Human cortical organoids in BrainPhys medium compared with their parent induced pluripotent stem cells [1-272 of 3268]

Cortical brain organoids derived from a human induced pluripotent stem cell line were matured for about ten weeks, with the final two weeks in BrainPhys, a medium designed to support neuronal activity. They were compared with the undifferentiated stem cells. Differentiation, three-dimensional growth and medium all differ between the two sides.

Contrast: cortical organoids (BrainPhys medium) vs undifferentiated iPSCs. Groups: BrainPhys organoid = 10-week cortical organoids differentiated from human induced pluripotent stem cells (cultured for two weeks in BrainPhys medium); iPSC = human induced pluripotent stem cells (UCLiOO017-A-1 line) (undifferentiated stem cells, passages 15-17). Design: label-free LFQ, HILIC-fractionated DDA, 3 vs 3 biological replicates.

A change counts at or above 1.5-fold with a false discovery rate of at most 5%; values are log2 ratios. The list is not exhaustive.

Of 4935 proteins compared, 1921 were higher and 1347 lower in “BrainPhys organoid” than in “iPSC”.

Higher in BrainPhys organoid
Gene,Name,Log2 fold change,Same direction in
INA,Alpha-internexin,+9.7,3/3
NCAM1,Neural cell adhesion molecule 1,+9.0,3/3
KBTBD11,Kelch repeat and BTB domain-containing protein 11,+8.6,3/3
GDAP1L1,Ganglioside-induced differentiation-associated protein 1-like 1,+8.3,3/3
EPB41L1,Band 4.1-like protein 1,+8.1,3/3
MTCL3,Microtubule cross-linking factor 3,+7.7,3/3
RTN1,Reticulon-1,+7.6,3/3
STX1B,Syntaxin-1B,+7.5,3/3
DPYSL5,Dihydropyrimidinase-related protein 5,+7.2,3/3
TAGLN3,Transgelin-3,+7.0,3/3
ABHD6,Monoacylglycerol lipase ABHD6,+6.8,3/3
CNTN1,Contactin-1,+6.6,3/3
ELAVL3,ELAV-like protein 3,+6.6,3/3
NAPB,Beta-soluble NSF attachment protein,+6.6,3/3
MYO5A,Unconventional myosin-Va,+6.5,3/3
DMXL2,DmX-like protein 2,+6.4,3/3
NEFM,Neurofilament medium polypeptide,+6.4,3/3
PPFIA3,Liprin-alpha-3,+6.4,3/3
CRAT,Carnitine O-acetyltransferase,+6.3,3/3
CTNND2,Catenin delta-2,+6.3,3/3
ALDH5A1,"Succinate-semialdehyde dehydrogenase, mitochondrial",+6.1,3/3
EEF1A2,Elongation factor 1-alpha 2,+6.1,3/3
HECTD4,Probable E3 ubiquitin-protein ligase HECTD4,+6.0,3/3
SLC25A12,"Electrogenic aspartate/glutamate antiporter SLC25A12, mitochondrial",+5.9,3/3
MAP2,Microtubule-associated protein 2,+5.9,3/3
GALC,Galactocerebrosidase,+5.9,3/3
ANK2,Ankyrin 2,+5.8,3/3
DIP2C,Disco interacting protein 2 homolog C,+5.8,3/3
ATP8A1,Phospholipid-transporting ATPase IA,+5.8,3/3
EPM2AIP1,EPM2A-interacting protein 1,+5.7,3/3
RASGRP2,RAS guanyl-releasing protein 2,+5.7,3/3
IGSF3,Immunoglobulin superfamily member 3,+5.7,3/3
BRSK1,Serine/threonine-protein kinase BRSK1,+5.6,3/3
ATAT1,Alpha-tubulin N-acetyltransferase 1,+5.5,3/3
GNAO1,Guanine nucleotide-binding protein G(o) subunit alpha,+5.5,3/3
ATP1A3,Sodium/potassium-transporting ATPase subunit alpha-3,+5.5,3/3
SEPTIN3,Neuronal-specific septin-3,+5.4,3/3
NRP2,Neuropilin-2,+5.4,3/3
SLC25A4,ADP/ATP translocase 1,+5.4,3/3
NNT,"NAD(P) transhydrogenase, mitochondrial",+5.3,3/3
CHRDL1,Chordin-like protein 1,+5.3,3/3
PRKCA,Protein kinase C alpha type,+5.3,3/3
NELL2,Protein kinase C-binding protein NELL2,+5.3,3/3
SARM1,NAD(+) hydrolase SARM1,+5.3,3/3
LNPK,Endoplasmic reticulum junction formation protein lunapark,+5.3,3/3
ETHE1,"Persulfide dioxygenase ETHE1, mitochondrial",+5.2,3/3
TRIO,Triple functional domain protein,+5.1,3/3
CRIP2,Cysteine-rich protein 2,+5.1,3/3
PHF20L1,PHD finger protein 20-like protein 1,+5.1,3/3
AP3B2,AP-3 complex subunit beta-2,+5.1,3/3
DCLK1,Serine/threonine-protein kinase DCLK1,+5.1,3/3
OLFM1,Noelin,+5.1,3/3
CAMK4,Calcium/calmodulin-dependent protein kinase type IV,+5.0,3/3
NIPSNAP3A,Protein NipSnap homolog 3A,+5.0,3/3
SYT1,Synaptotagmin-1,+5.0,3/3
CTSB,Cathepsin B,+5.0,3/3
WDR37,WD repeat-containing protein 37,+5.0,3/3
PPM1E,Protein phosphatase 1E,+4.8,3/3
KIF21B,Kinesin-like protein KIF21B,+4.8,3/3
MT-CO3,Cytochrome c oxidase subunit 3,+4.8,3/3
SYN1,Synapsin-1,+4.8,3/3
CDK5,Cyclin-dependent kinase 5,+4.8,3/3
CAMK2B,Calcium/calmodulin-dependent protein kinase type II subunit beta,+4.8,3/3
SYN3,Synapsin-3,+4.7,3/3
AGAP1,"Arf-GAP with GTPase, ANK repeat and PH domain-containing protein 1",+4.7,3/3
PLCL2,Inactive phospholipase C-like protein 2,+4.7,3/3
PTGFRN,Prostaglandin F2 receptor negative regulator,+4.7,3/3
GRIP1,Glutamate receptor-interacting protein 1,+4.7,3/3
CNKSR2,Connector enhancer of kinase suppressor of ras 2,+4.6,3/3
ACOX1,Peroxisomal acyl-coenzyme A oxidase 1,+4.6,3/3
SOS1,Son of sevenless homolog 1,+4.6,3/3
FAM171A2,Protein FAM171A2,+4.6,3/3
GPC2,Glypican-2,+4.5,3/3
STXBP1,Syntaxin-binding protein 1,+4.5,3/3
FN3K,Fructosamine-3-kinase,+4.5,3/3
PPP1R9B,Neurabin-2,+4.5,3/3
ADARB1,Double-stranded RNA-specific editase 1,+4.5,3/3
H1-0,Histone H1.0,+4.5,3/3
MACROH2A2,Core histone macro-H2A.2,+4.5,3/3
RAB33A,Ras-related protein Rab-33A,+4.5,3/3
CACNA2D1,Voltage-dependent calcium channel subunit alpha-2/delta-1,+4.5,3/3
MAP1A,Microtubule-associated protein 1A,+4.5,3/3
BSCL2,Seipin,+4.5,3/3
HTRA1,Serine protease HTRA1,+4.4,3/3
GPSM1,G-protein-signaling modulator 1,+4.4,3/3
RAB6B,Ras-related protein Rab-6B,+4.3,3/3
PREX1,"Phosphatidylinositol 3,4,5-trisphosphate-dependent Rac exchanger 1 protein",+4.3,3/3
SLC25A11,Mitochondrial 2-oxoglutarate/malate carrier protein,+4.3,3/3
CAMK2D,calcium/calmodulin-dependent protein kinase,+4.3,3/3
SCRN1,Secernin-1,+4.2,3/3

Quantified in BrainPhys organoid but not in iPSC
Symbol,Protein name,Replicates detected
MAPT,Microtubule-associated protein tau,3/3
TNC,Tenascin,3/3
FABP7,"Fatty acid-binding protein, brain",3/3
SFXN3,Sideroflexin-3,3/3
GPM6A,Neuronal membrane glycoprotein M6-a,3/3
SYP,Synaptophysin,3/3
HSPA12A,Heat shock 70 kDa protein 12A,3/3
PGAP1,GPI inositol-deacylase,3/3
CNTFR,Ciliary neurotrophic factor receptor subunit alpha,3/3
CNRIP1,CB1 cannabinoid receptor-interacting protein 1,3/3
NCAM2,Neural cell adhesion molecule 2,3/3
ATP2B2,Plasma membrane calcium-transporting ATPase 2,3/3
CADM2,Cell adhesion molecule 2,3/3
PLXNA4,Plexin-A4,3/3
NEFL,Neurofilament light polypeptide,3/3
PRKCE,Protein kinase C epsilon type,3/3
SYNM,Synemin,3/3
MAP6,Microtubule-associated protein 6,3/3
GNB1,Guanine nucleotide-binding protein G(I)/G(S)/G(T) subunit beta-1,3/3
SNAP91,Clathrin coat assembly protein AP180,3/3
NEGR1,Neuronal growth regulator 1,3/3
STX1A,Syntaxin-1A,3/3
SCG2,Secretogranin-2,3/3
PLXNA2,Plexin-A2,3/3
SRCIN1,SRC kinase signaling inhibitor 1,3/3
NCAN,Neurocan core protein,3/3
SLC1A2,Excitatory amino acid transporter 2,3/3
OPCML,Opioid-binding protein/cell adhesion molecule,3/3
SEMA3C,Semaphorin-3C,3/3
PLCB1,"1-phosphatidylinositol 4,5-bisphosphate phosphodiesterase beta-1",3/3
STMN2,Stathmin-2,3/3
CPE,Carboxypeptidase E,3/3
SYNJ1,Synaptojanin-1,3/3
CDH13,Cadherin-13,3/3
PTCD1,"Pentatricopeptide repeat-containing protein 1, mitochondrial",3/3
PTPRO,Receptor-type tyrosine-protein phosphatase O,3/3
PHF24,PHD finger protein 24,3/3
DYNC1I1,Cytoplasmic dynein 1 intermediate chain 1,3/3
CD81,CD81 antigen,3/3
GNB4,Guanine nucleotide-binding protein subunit beta-4,3/3
ABAT,"4-aminobutyrate aminotransferase, mitochondrial",3/3
CTNNA2,Catenin alpha-2,3/3
SRGAP3,SLIT-ROBO Rho GTPase-activating protein 3,3/3
ATP5F1D,"ATP synthase F(1) complex subunit delta, mitochondrial",3/3
DNAJC6,Auxilin,3/3
TNR,Tenascin-R,3/3
VGF,Neurosecretory protein VGF,3/3
FSD1L,FSD1-like protein,3/3
DPP7,Dipeptidyl peptidase 2,3/3
HINT3,Adenosine 5'-monophosphoramidase HINT3,3/3
EPHA4,Ephrin type-A receptor 4,3/3
LSAMP,Limbic system-associated membrane protein,3/3
AKR1C2,Aldo-keto reductase family 1 member C2,3/3
SRR,Serine racemase,3/3
CELF2,CUGBP Elav-like family member 2,3/3
PNPLA8,Calcium-independent phospholipase A2-gamma,3/3
EPHA5,Ephrin type-A receptor 5,3/3
ATP9A,Probable phospholipid-transporting ATPase IIA,3/3
SLC1A3,Excitatory amino acid transporter 1,3/3
SIRPA/SIRPB1,Tyrosine-protein phosphatase non-receptor type substrate 1,3/3
NRXN1,Neurexin-1,3/3
GDA,Guanine deaminase,3/3
GRIA2,Glutamate receptor 2,3/3
NRCAM,Neuronal cell adhesion molecule,3/3
SNAP25,Synaptosomal-associated protein 25,3/3
CPNE4,Copine-4,3/3
TANC2,Protein TANC2,3/3
CORO2B,Coronin-2B,3/3
SCUBE1,"Signal peptide, CUB and EGF-like domain-containing protein 1",3/3
DOCK3,Dedicator of cytokinesis protein 3,3/3
CHN2,Beta-chimaerin,3/3
BSN,Protein bassoon,3/3
ACSL6,Long-chain-fatty-acid--CoA ligase 6,3/3
DCLK2,Serine/threonine-protein kinase DCLK2,3/3
PDE4D,"3',5'-cyclic-AMP phosphodiesterase 4D",3/3
TENM4,Teneurin-4,3/3
MT-ND5,NADH-ubiquinone oxidoreductase chain 5,3/3
RIMS1,Regulating synaptic membrane exocytosis protein 1,3/3
ARL6IP5,PRA1 family protein 3,3/3
NDRG4,Protein NDRG4,3/3
TOM1L2,TOM1-like protein 2,3/3
PRKCB,Protein kinase C beta type,3/3
GNAZ,Guanine nucleotide-binding protein G(z) subunit alpha,3/3
KIAA0513,Uncharacterized protein KIAA0513,3/3
TMEM65,Transmembrane protein 65,3/3
TMOD2,Tropomodulin-2,3/3
TPPP,Tubulin polymerization-promoting protein,3/3
FYN,Tyrosine-protein kinase Fyn,3/3
NTM,Neurotrimin,3/3
RHOB,Rho-related GTP-binding protein RhoB,3/3
PSD3,PH and SEC7 domain-containing protein 3,3/3

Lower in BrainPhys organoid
Gene,Protein,Log2 fold change,Same direction in
F11R,Junctional adhesion molecule A,-8.7,2/2
FLNB,Filamin-B,-8.2,3/3
LAMB1,Laminin subunit beta-1,-8.1,2/2
MKI67,Proliferation marker protein Ki-67,-7.4,2/2
CEBPZ,CCAAT/enhancer-binding protein zeta,-7.4,3/3
DIDO1,Death-inducer obliterator 1,-7.2,2/2
NASP,Nuclear autoantigenic sperm protein,-6.8,3/3
DNAJC2,DnaJ homolog subfamily C member 2,-6.8,3/3
NGDN,Neuroguidin,-6.7,2/2
TOP2A,DNA topoisomerase 2-alpha,-6.7,2/2
MDN1,Midasin,-6.4,2/2
TPM1,Tropomyosin 1,-6.0,3/3
LRBA,Lipopolysaccharide-responsive and beige-like anchor protein,-6.0,3/3
LIG1,DNA ligase 1,-5.9,2/2
ZC3H15,Zinc finger CCCH domain-containing protein 15,-5.9,3/3
KRT8,"Keratin, type II cytoskeletal 8",-5.9,3/3
RBM28,RNA-binding protein 28,-5.8,2/2
MCM3,DNA replication licensing factor MCM3,-5.8,3/3
PXDN,Peroxidasin homolog,-5.8,2/2
VCL,Vinculin,-5.8,3/3
NOP2,28S rRNA (cytosine(4447)-C(5))-methyltransferase,-5.7,3/3
TXLNG,Gamma-taxilin,-5.7,3/3
RBM27,RNA-binding protein 27,-5.7,2/2
MYO1E,Unconventional myosin-Ie,-5.6,2/2
CTH,Cystathionine gamma-lyase,-5.6,2/2
NHERF1,Na(+)/H(+) exchange regulatory cofactor NHE-RF1,-5.6,2/2
PDCD11,Protein RRP5 homolog,-5.5,3/3
UBR5,E3 ubiquitin-protein ligase UBR5,-5.5,3/3
EBNA1BP2,Probable rRNA-processing protein EBP2,-5.5,2/2
UTP20,Small subunit processome component 20 homolog,-5.4,2/2
PXN,Paxillin,-5.4,2/2
DHX37,Probable ATP-dependent RNA helicase DHX37,-5.4,2/2
NCAPH,Condensin complex subunit 2,-5.4,2/2
MCM4,DNA replication licensing factor MCM4,-5.3,3/3
YTHDC2,3'-5' RNA helicase YTHDC2,-5.3,3/3
UTP6,U3 small nucleolar RNA-associated protein 6 homolog,-5.3,2/2
EIF2AK4,eIF-2-alpha kinase GCN2,-5.3,2/2
FDFT1,Squalene synthase,-5.3,3/3
MYBBP1A,Myb-binding protein 1A,-5.2,3/3
BPTF,Nucleosome-remodeling factor subunit BPTF,-5.2,2/2
TCOF1,Treacle protein,-5.2,3/3
SMARCC1,SWI/SNF complex subunit SMARCC1,-5.2,3/3
ZC3H14,Zinc finger CCCH domain-containing protein 14,-5.1,3/3
NOC2L,Nucleolar complex protein 2 homolog,-5.1,2/2
ZNF462,Zinc finger protein 462,-5.1,2/2
PARN,Poly(A)-specific ribonuclease PARN,-5.1,2/2
SMC4,Structural maintenance of chromosomes protein 4,-5.1,3/3
DDX56,Probable ATP-dependent RNA helicase DDX56,-5.1,2/2
METTL3,N(6)-adenosine-methyltransferase catalytic subunit METTL3,-5.0,2/2
ANXA2/ANXA2P2,Annexin A2,-4.9,3/3
GNL2,Nucleolar GTP-binding protein 2,-4.9,2/2
PDLIM5,PDZ and LIM domain protein 5,-4.9,2/2
EPPK1,Epiplakin,-4.9,3/3
SAMD4B,Protein Smaug homolog 2,-4.9,2/2
CDC123,Translation initiation factor eIF2 assembly protein,-4.9,2/2
PRRC2C,Protein PRRC2C,-4.9,3/3
POLR1B,DNA-directed RNA polymerase I subunit RPA2,-4.8,2/2
ARID1A,AT-rich interactive domain-containing protein 1A,-4.8,3/3
BMS1,Ribosome biogenesis protein BMS1 homolog,-4.8,2/2
PCM1,Pericentriolar material 1 protein,-4.8,3/3
CHD1,Chromodomain-helicase-DNA-binding protein 1,-4.8,2/2
EP400,E1A-binding protein p400,-4.8,2/2
RRBP1,Ribosome-binding protein 1,-4.8,2/2
G3BP1,Ras GTPase-activating protein-binding protein 1,-4.8,3/3
SAFB2,Scaffold attachment factor B2,-4.8,3/3
GOLGB1,Golgin subfamily B member 1,-4.8,3/3
ASF1A,Histone chaperone ASF1A,-4.8,3/3
AACS,Acetoacetyl-CoA synthetase,-4.7,3/3
PTK7,Inactive tyrosine-protein kinase 7,-4.7,3/3
IQGAP1,Ras GTPase-activating-like protein IQGAP1,-4.7,3/3
POLR3A,DNA-directed RNA polymerase III subunit RPC1,-4.7,2/2
VASP,Vasodilator-stimulated phosphoprotein,-4.7,3/3
CARMIL1,F-actin-uncapping protein LRRC16A,-4.7,2/2
NCAPD2,Condensin complex subunit 1,-4.6,2/2
PRRC2A,Protein PRRC2A,-4.6,3/3
KPNA2,Importin subunit alpha-1,-4.6,3/3
ARFIP1,Arfaptin-1,-4.6,3/3
KRT19,"Keratin, type I cytoskeletal 19",-4.6,3/3
MCM6,DNA replication licensing factor MCM6,-4.6,3/3
GGA2,ADP-ribosylation factor-binding protein GGA2,-4.6,2/2
TNKS1BP1,182 kDa tankyrase-1-binding protein,-4.6,3/3
EIF3G,Eukaryotic translation initiation factor 3 subunit G,-4.6,3/3
PTBP1,Polypyrimidine tract-binding protein 1,-4.6,3/3
BAG3,BAG family molecular chaperone regulator 3,-4.5,2/2
ACY1,Aminoacylase-1,-4.5,2/2
ARID2,AT-rich interactive domain-containing protein 2,-4.5,2/2
TJP1,Tight junction protein 1,-4.5,3/3
PPFIBP1,Liprin-beta-1,-4.5,2/2
ANAPC1,Anaphase-promoting complex subunit 1,-4.4,2/2
MCM5,DNA replication licensing factor MCM5,-4.4,3/3
IPO4,Importin-4,-4.4,3/3

Proteins of neurons and synapses rise steeply, including alpha-internexin, NCAM1, neurofilament M, MAP2, tau, and synaptophysin, which was detected only in organoids. The aspartate/glutamate carrier SLC25A12 and carnitine acetyltransferase also rise, in line with a shift towards mitochondrial metabolism in neurons. Markers of dividing cells such as Ki-67, TOP2A, MCM3 and DNA ligase 1 drop strongly.